**Pro-Gln**

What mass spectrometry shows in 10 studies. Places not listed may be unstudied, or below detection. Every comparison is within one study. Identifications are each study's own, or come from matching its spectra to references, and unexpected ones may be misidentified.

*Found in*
- jejunum lumen (Homo sapiens); 1 study
- feces (Homo sapiens); 1 study
- A549 cells (Homo sapiens); 1 study
- A549 cells (Homo sapiens with Rickettsia parkeri); 1 study
- urine (Homo sapiens); 1 study
- blood plasma (Mus musculus); 1 study
- brain (Mus musculus); 1 study
- cecal contents (Mus musculus); 1 study
- cecal contents (Mus musculus with Eggerthella lenta); 1 study
- large intestine contents (Mus musculus); 1 study
- large intestine contents (Mus musculus with Eggerthella lenta); 1 study
- small intestine contents (Mus musculus); 1 study
- small intestine contents (Mus musculus with Eggerthella lenta); 1 study
- heart (Mus musculus); 1 study

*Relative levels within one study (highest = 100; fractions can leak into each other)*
- Mus musculus: hypothalamus 100, thalamus 85, pons 83, midbrain 82, down to cerebellum 49

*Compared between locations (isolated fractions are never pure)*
- Mus musculus; cerebellum vs cerebral cortex, both 16 weeks old: 1.8x lower (n=16)